Equus caballus IRF2BP2 – Interferon regulatory factor 2 binding protein 2

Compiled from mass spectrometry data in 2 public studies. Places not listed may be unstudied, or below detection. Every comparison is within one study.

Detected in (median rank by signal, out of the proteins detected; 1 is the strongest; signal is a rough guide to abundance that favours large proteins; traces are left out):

- myofibroblasts — #1900 of 3200 (1 study)
- common digital extensor tendon — #2700 of 3800 (1 study)
- superficial digital flexor tendon — #2900 of 4600 (1 study)